# fliS – Flagellar secretion chaperone FliS in Helicobacter pylori

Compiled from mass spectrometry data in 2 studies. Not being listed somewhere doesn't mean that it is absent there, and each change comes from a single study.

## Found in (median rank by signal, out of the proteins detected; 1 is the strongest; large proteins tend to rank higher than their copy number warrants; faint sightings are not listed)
- cultured cells; no. 1600 of 2800 (1 study)

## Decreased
- shaving supernatant of live Helicobacter pylori strain J99 cells | trypsin shaving vs no trypsin, 20 min, unfixed cells | 2.1× (n=4)
- shaving supernatant of live Helicobacter pylori strain J99 cells | trypsin shaving vs no trypsin, 30 min, unfixed cells | 3× (n=4)